## Protein composition of isolated human erythrocytes (1 to 169 of 338)

Red blood cells were purified from EDTA blood of healthy adults by repeated centrifugation and washing, discarding plasma, buffy coat and the upper red-cell layer. Mature erythrocytes have no nucleus or mitochondria and are packed with haemoglobin, with a membrane skeleton that gives them their shape and deformability. The proteins were measured by label-free shotgun proteomics.

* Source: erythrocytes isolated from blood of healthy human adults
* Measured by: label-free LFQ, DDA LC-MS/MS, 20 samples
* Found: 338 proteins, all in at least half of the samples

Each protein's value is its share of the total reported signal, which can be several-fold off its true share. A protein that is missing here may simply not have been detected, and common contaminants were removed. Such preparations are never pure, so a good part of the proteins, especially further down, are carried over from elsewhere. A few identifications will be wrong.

| symbol | description | amount (%) | detected in | usual location |
| --- | --- | --- | --- | --- |
| HBA1 | Hemoglobin subunit alpha | 39 | 20/20 |  |
| HBB | Hemoglobin subunit beta | 33 | 20/20 |  |
| CA1 | Carbonic anhydrase 1 | 4.9 | 20/20 | cytoplasm |
| HBD | Hemoglobin subunit delta | 4.5 | 20/20 |  |
| PRDX2 | Peroxiredoxin-2 | 2.5 | 20/20 | cytoplasm |
| CA2 | Carbonic anhydrase 2 | 1.5 | 20/20 | cytoplasm and cell membrane |
| HBG1 | Hemoglobin subunit gamma-1 | 1.5 | 20/20 |  |
| CAT | Catalase | 1.4 | 20/20 | peroxisome |
| SLC4A1 | Band 3 anion transport protein | 1.3 | 20/20 | cell membrane and basolateral cell membrane |
| SPTA1 | Spectrin alpha chain, erythrocytic 1 | 1.1 | 20/20 | cytoplasm and cytoskeleton |
| BLVRB | Flavin reductase (NADPH) | 1.1 | 20/20 | cytoplasm |
| SPTB | Spectrin beta chain, erythrocytic | 0.99 | 20/20 | cytoplasm and cytoskeleton |
| ANK1 | Ankyrin-1 | 0.57 | 20/20 | cytoplasm and cytoskeleton |
| GAPDH | Glyceraldehyde-3-phosphate dehydrogenase | 0.51 | 20/20 | cytoplasm and cytosol |
| SOD1 | Superoxide dismutase [Cu-Zn] | 0.38 | 20/20 | cytoplasm and nucleus |
| PRDX6 | Peroxiredoxin-6 | 0.26 | 20/20 | cytoplasm and lysosome |
| BPGM | Bisphosphoglycerate mutase | 0.24 | 20/20 |  |
| ACTB/ACTG1 | Actin, cytoplasmic 1 | 0.2 | 20/20 | cytoplasm and cytoskeleton |
| SELENBP1 | Methanethiol oxidase | 0.19 | 20/20 | nucleus and cytoplasm |
| EPB41 | Protein 4.1 | 0.16 | 20/20 | cytoplasm and cytoskeleton |
| LDHB | L-lactate dehydrogenase B chain | 0.16 | 20/20 | cytoplasm and mitochondrion |
| EIF5A/EIF5A2/EIF5AL1 | Eukaryotic translation initiation factor 5A-1 | 0.16 | 20/20 | cytoplasm and nucleus |
| HBA2 |  | 0.13 | 19/20 |  |
| PNP | Purine nucleoside phosphorylase | 0.12 | 20/20 | cytoplasm |
| EPB42 | Protein 4.2 | 0.12 | 20/20 | cell membrane and cytoplasm |
| ALDOA | Fructose-bisphosphate aldolase A | 0.11 | 20/20 | cytoplasm and myofibril |
| SNCA | Alpha-synuclein | 0.11 | 20/20 | cytoplasm and membrane |
| TPI1 | Triosephosphate isomerase | 0.097 | 20/20 | cytoplasm |
| UBC/UBB/RPS27A/… | Polyubiquitin-C | 0.095 | 20/20 | cytoplasm and nucleus |
| NIF3L1 | NIF3-like protein 1 | 0.093 | 20/20 | cytoplasm and nucleus |
| S100A6 | Protein S100-A6 | 0.093 | 20/20 | nucleus and cytoplasm |
| S100A4 | Protein S100-A4 | 0.092 | 20/20 | secreted and nucleus |
| HSPA8 | Heat shock cognate 71 kDa protein | 0.083 | 20/20 | cytoplasm and melanosome |
| PGK1 | Phosphoglycerate kinase 1 | 0.078 | 20/20 | cytoplasm and cytosol |
| RAN | GTP-binding nuclear protein Ran | 0.074 | 20/20 | nucleus and cytoplasm |
| ALAD | Delta-aminolevulinic acid dehydratase | 0.072 | 20/20 | cytoplasm and cytosol |
| PRDX1 | Peroxiredoxin-1 | 0.069 | 20/20 | cytoplasm and melanosome |
| GMPR | GMP reductase 1 | 0.069 | 20/20 |  |
| SLC2A1 | Solute carrier family 2, facilitated glucose transporter member 1 | 0.063 | 20/20 | cell membrane and melanosome |
| GSTO1 | Glutathione S-transferase omega-1 | 0.057 | 20/20 | cytoplasm and cytosol |
| TPM3 | Tropomyosin alpha-3 chain | 0.054 | 20/20 | cytoplasm and cytoskeleton |
| STOM | Stomatin | 0.047 | 20/20 | cell membrane and cytoplasm |
| YWHAE | 14-3-3 protein epsilon | 0.046 | 20/20 | nucleus and cytoplasm |
| PARK7 | Parkinson disease protein 7 | 0.046 | 20/20 | cell membrane and cytoplasm |
| NME2 | Nucleoside diphosphate kinase B | 0.045 | 20/20 | cytoplasm and cell projection |
| ALDH1A1 | Aldehyde dehydrogenase 1A1 | 0.044 | 20/20 | cytoplasm and cytosol |
| AK1 | Adenylate kinase isoenzyme 1 | 0.042 | 20/20 | cytoplasm |
| VCP | Transitional endoplasmic reticulum ATPase | 0.041 | 20/20 | cytoplasm and cytosol |
| PRPS1 | Ribose-phosphate pyrophosphokinase 1 | 0.04 | 20/20 |  |
| DMTN | Dematin | 0.038 | 20/20 | cytoplasm and cytosol |
| CA3 | Carbonic anhydrase 3 | 0.037 | 20/20 | cytoplasm |
| GDI2 | Rab GDP dissociation inhibitor beta | 0.034 | 20/20 | cytoplasm and membrane |
| HAGH | Hydroxyacylglutathione hydrolase, mitochondrial | 0.033 | 20/20 | mitochondrion and cytoplasm |
| APEH | Acylamino-acid-releasing enzyme | 0.032 | 20/20 | cytoplasm |
| ST13/ST13P5 | Hsc70-interacting protein | 0.032 | 20/20 | cytoplasm |
| CFL1 | Cofilin-1 | 0.029 | 20/20 | nucleus and cytoplasm |
| MDH1 | Malate dehydrogenase, cytoplasmic | 0.028 | 20/20 | cytoplasm and cytosol |
| PCMT1 | Protein-L-isoaspartate(D-aspartate) O-methyltransferase | 0.028 | 20/20 | cytoplasm and cytosol |
| DDT/DDTL | D-dopachrome decarboxylase | 0.027 | 19/20 | cytoplasm |
| PPIA | Peptidyl-prolyl cis-trans isomerase A | 0.026 | 20/20 | cytoplasm and secreted |
| ADD2 | Beta-adducin | 0.026 | 20/20 | cytoplasm and cytoskeleton |
| STIP1 | Stress-induced-phosphoprotein 1 | 0.025 | 20/20 | cytoplasm and nucleus |
| ESD | S-formylglutathione hydrolase | 0.022 | 20/20 | cytoplasm and cytoplasmic vesicle |
| HPRT1 | Hypoxanthine-guanine phosphoribosyltransferase | 0.022 | 20/20 | cytoplasm |
| HSP90AA1 | Heat shock protein HSP 90-alpha | 0.022 | 20/20 | nucleus and cytoplasm |
| CCT8 | T-complex protein 1 subunit theta | 0.021 | 20/20 | cytoplasm and cytoskeleton |
| PSME1 | Proteasome activator complex subunit 1 | 0.021 | 20/20 |  |
| PEBP1 | Phosphatidylethanolamine-binding protein 1 | 0.02 | 20/20 | cytoplasm |
| CCT2 | T-complex protein 1 subunit beta | 0.02 | 20/20 | cytoplasm |
| PGD | 6-phosphogluconate dehydrogenase, decarboxylating | 0.019 | 20/20 | cytoplasm |
| NUTF2 | Nuclear transport factor 2 | 0.017 | 18/20 | cytoplasm and cytosol |
| TGM2 | Protein-glutamine gamma-glutamyltransferase 2 | 0.017 | 20/20 | cytoplasm and cytosol |
| HMBS | Porphobilinogen deaminase | 0.017 | 20/20 | cytoplasm and cytosol |
| YWHAZ | 14-3-3 protein zeta/delta | 0.017 | 20/20 | cytoplasm and melanosome |
| CCT4 | T-complex protein 1 subunit delta | 0.016 | 20/20 | cytoplasm and melanosome |
| TXN | Thioredoxin | 0.016 | 19/20 | nucleus and cytoplasm |
| TALDO1 | Transaldolase | 0.016 | 20/20 | nucleus and cytoplasm |
| MPST | 3-mercaptopyruvate sulfurtransferase | 0.016 | 20/20 | cytoplasm and mitochondrion |
| HINT1 | Adenosine 5'-monophosphoramidase HINT1 | 0.016 | 20/20 | cytoplasm and nucleus |
| PAFAH1B3 | Platelet-activating factor acetylhydrolase IB subunit alpha1 | 0.015 | 20/20 | cytoplasm |
| AHSP | Alpha-hemoglobin-stabilizing protein | 0.015 | 20/20 | cytoplasm |
| CAND1 | Cullin-associated NEDD8-dissociated protein 1 | 0.015 | 20/20 | cytoplasm and nucleus |
| PGM2 | Phosphopentomutase | 0.014 | 20/20 | cytoplasm and cytosol |
| GYPC | Glycophorin-C | 0.014 | 20/20 | cell membrane |
| GLO1 | Lactoylglutathione lyase | 0.014 | 20/20 |  |
| UBE2V1 | Ubiquitin-conjugating enzyme E2 variant 1 | 0.014 | 20/20 | nucleus |
| HBQ1 | Hemoglobin subunit theta-1 | 0.014 | 20/20 |  |
| TCP1 | T-complex protein 1 subunit alpha | 0.013 | 20/20 | cytoplasm and cytosol |
| RNH1 | Ribonuclease inhibitor | 0.013 | 20/20 | cytoplasm and nucleus |
| SKP1 | S-phase kinase-associated protein 1 | 0.013 | 20/20 |  |
| LDHA | L-lactate dehydrogenase A chain | 0.013 | 20/20 | cytoplasm |
| MPP1 | 55 kDa erythrocyte membrane protein | 0.013 | 20/20 | cell membrane and cell projection |
| CCT5 | T-complex protein 1 subunit epsilon | 0.013 | 20/20 | cytoplasm and cytoskeleton |
| PITPNA | Phosphatidylinositol transfer protein alpha isoform | 0.012 | 15/20 | cytoplasm and nucleus |
| PSMF1 | Proteasome inhibitor PI31 subunit | 0.012 | 19/20 | cytoplasm and endoplasmic reticulum |
| CCT6A | T-complex protein 1 subunit zeta | 0.012 | 20/20 | cytoplasm |
| PIP4K2A | Phosphatidylinositol 5-phosphate 4-kinase type-2 alpha | 0.012 | 20/20 | cell membrane and nucleus |
| AHCY | Adenosylhomocysteinase | 0.012 | 20/20 | cytoplasm and melanosome |
| PITHD1 | PITH domain-containing protein 1 | 0.012 | 20/20 | cytoplasm |
| PSMA3 | Proteasome subunit alpha type-3 | 0.012 | 20/20 | cytoplasm and nucleus |
| COPS3 | COP9 signalosome complex subunit 3 | 0.012 | 19/20 | cytoplasm and nucleus |
| HBZ | Hemoglobin subunit zeta | 0.012 | 20/20 |  |
| USP5 | Ubiquitin carboxyl-terminal hydrolase 5 | 0.011 | 20/20 | cytoplasm and stress granule |
| MIF | Macrophage migration inhibitory factor | 0.011 | 19/20 | secreted and cytoplasm |
| CUL3 | Cullin-3 | 0.011 | 19/20 | nucleus and Golgi |
| SH3BGRL | Adapter SH3BGRL | 0.01 | 20/20 | cytoplasm and cytosol |
| PSMB1 | Proteasome subunit beta type-1 | 0.01 | 20/20 | cytoplasm and nucleus |
| DDI2 | Protein DDI1 homolog 2 | 0.01 | 20/20 | cytoplasm and cytosol |
| ENO1 | Alpha-enolase | 0.01 | 20/20 | cytoplasm and cell membrane |
| TPP2 | Tripeptidyl-peptidase 2 | 0.01 | 20/20 | cytoplasm and nucleus |
| TPM1 | Tropomyosin alpha-1 chain | 0.01 | 20/20 | cytoplasm and cytoskeleton |
| PSMA1 | Proteasome subunit alpha type-1 | 0.01 | 20/20 | cytoplasm and nucleus |
| PKLR | Pyruvate kinase PKLR | 0.0099 | 20/20 |  |
| UBE2N/UBE2NL | Ubiquitin-conjugating enzyme E2 N | 0.0099 | 20/20 | nucleus and cytoplasm |
| WDR1 | WD repeat-containing protein 1 | 0.0098 | 18/20 | cytoplasm and cytoskeleton |
| PSMD2 | 26S proteasome non-ATPase regulatory subunit 2 | 0.0097 | 20/20 |  |
| RAD23A | UV excision repair protein RAD23 homolog A | 0.0094 | 20/20 | nucleus |
| CAPNS1 | Calpain small subunit 1 | 0.0093 | 20/20 | cytoplasm and cell membrane |
| NSFL1C | NSFL1 cofactor p47 | 0.0093 | 20/20 | nucleus and Golgi |
| OLA1 | Obg-like ATPase 1 | 0.0089 | 20/20 | cytoplasm and nucleus |
| GCLC | Glutamate--cysteine ligase catalytic subunit | 0.0087 | 20/20 |  |
| ACP1 | Low molecular weight phosphotyrosine protein phosphatase | 0.0087 | 20/20 | cytoplasm |
| PSMA5 | Proteasome subunit alpha type-5 | 0.0086 | 18/20 | cytoplasm and nucleus |
| ADD1 | Alpha-adducin | 0.0085 | 20/20 | cytoplasm and cytoskeleton |
| GYPA | Glycophorin-A | 0.0084 | 19/20 | cell membrane |
| CARHSP1 | Calcium-regulated heat-stable protein 1 | 0.0083 | 19/20 | cytoplasm and p-body |
| PGAM1 | Phosphoglycerate mutase 1 | 0.0081 | 19/20 |  |
| PFKL | ATP-dependent 6-phosphofructokinase, liver type | 0.008 | 20/20 | cytoplasm |
| PSMB5 | Proteasome subunit beta type-5 | 0.0076 | 20/20 | cytoplasm and nucleus |
| CCT3 | T-complex protein 1 subunit gamma | 0.0075 | 20/20 | cytoplasm |
| BLVRA | Biliverdin reductase A | 0.0075 | 20/20 | cytoplasm and cytosol |
| USP14 | Ubiquitin carboxyl-terminal hydrolase 14 | 0.0073 | 20/20 | cytoplasm and cell membrane |
| GSR | Glutathione reductase, mitochondrial | 0.0072 | 20/20 | mitochondrion and cytoplasm |
| ACLY | ATP-citrate synthase | 0.0071 | 20/20 | cytoplasm and cytosol |
| GPX1 | Glutathione peroxidase 1 | 0.007 | 20/20 | cytoplasm and mitochondrion |
| CYB5A | Cytochrome b5 | 0.007 | 20/20 | endoplasmic reticulum and microsome membrane |
| PSMD9 | 26S proteasome non-ATPase regulatory subunit 9 | 0.0069 | 20/20 |  |
| RPIA | Ribose-5-phosphate isomerase | 0.0068 | 20/20 |  |
| CALM1 | Calmodulin | 0.0066 | 20/20 |  |
| ATIC | Bifunctional purine biosynthesis protein ATIC | 0.0065 | 20/20 | cytoplasm and cytosol |
| PAFAH1B1 | Platelet-activating factor acetylhydrolase IB subunit beta | 0.0063 | 20/20 | cytoplasm and cytoskeleton |
| ALB | Albumin | 0.0062 | 20/20 | secreted |
| CCS | Copper chaperone for superoxide dismutase | 0.0062 | 20/20 | cytoplasm |
| PTPA | Serine/threonine-protein phosphatase 2A activator | 0.0062 | 20/20 | cytoplasm and nucleus |
| NAPA | Alpha-soluble NSF attachment protein | 0.0061 | 19/20 | cell membrane |
| GFUS | GDP-L-fucose synthase | 0.006 | 20/20 |  |
| SH3BGRL3 | SH3 domain-binding glutamic acid-rich-like protein 3 | 0.006 | 20/20 | cytoplasm and cytosol |
| FN3K | Fructosamine-3-kinase | 0.0059 | 20/20 |  |
| KPNB1 | Importin subunit beta-1 | 0.0059 | 20/20 | cytoplasm and nucleus |
| PSMD10 | 26S proteasome non-ATPase regulatory subunit 10 | 0.0058 | 20/20 | cytoplasm and nucleus |
| FLOT1 | Flotillin-1 | 0.0058 | 20/20 | cell membrane and endosome |
| DPP3 | Dipeptidyl peptidase 3 | 0.0057 | 20/20 | cytoplasm and cytosol |
| GOT1 | Aspartate aminotransferase, cytoplasmic | 0.0055 | 20/20 | cytoplasm |
| GGACT | Gamma-glutamylaminecyclotransferase | 0.0053 | 12/20 |  |
| SRI | Sorcin | 0.0053 | 18/20 | cytoplasm and sarcoplasmic reticulum membrane |
| FBXO7 | F-box only protein 7 | 0.0053 | 18/20 | cytoplasm and nucleus |
| RANBP1 | Ran-specific GTPase-activating protein | 0.0053 | 20/20 |  |
| GLOD4 | Glyoxalase domain-containing protein 4 | 0.0052 | 20/20 | mitochondrion |
| ARG1 | Arginase-1 | 0.0052 | 20/20 | cytoplasm and cytoplasmic granule |
| PHPT1 | 14 kDa phosphohistidine phosphatase | 0.0052 | 17/20 | cytoplasm |
| FLOT2 | Flotillin-2 | 0.0051 | 20/20 | cell membrane and membrane |
| CAPN1 | Calpain-1 catalytic subunit | 0.0051 | 20/20 | cytoplasm and cell membrane |
| ADSL | Adenylosuccinate lyase | 0.005 | 20/20 |  |
| PSMA7 | Proteasome subunit alpha type-7 | 0.005 | 20/20 | cytoplasm and nucleus |
| ARHGDIA | Rho GDP-dissociation inhibitor 1 | 0.0049 | 20/20 | cytoplasm |
| UBE2O | (E3-independent) E2 ubiquitin-conjugating enzyme | 0.0049 | 20/20 | cytoplasm and nucleus |
| FSCN1 | Fascin | 0.0048 | 20/20 | cytoplasm and cytosol |
| PSMB7 | Proteasome subunit beta type-7 | 0.0048 | 19/20 | cytoplasm and nucleus |
| UBR4 | E3 ubiquitin-protein ligase UBR4 | 0.0047 | 20/20 | cytoplasm and cytoskeleton |

Haemoglobin alpha and beta far outweigh everything else, with minor delta and gamma globins also detected. Beyond them sit the antioxidant enzymes (peroxiredoxin-2, catalase, SOD1), carbonic anhydrases 1 and 2, the membrane skeleton (band 3, spectrins, ankyrin-1, proteins 4.1 and 4.2, dematin) and glycolytic enzymes including bisphosphoglycerate mutase, which makes the 2,3-BPG that tunes oxygen release.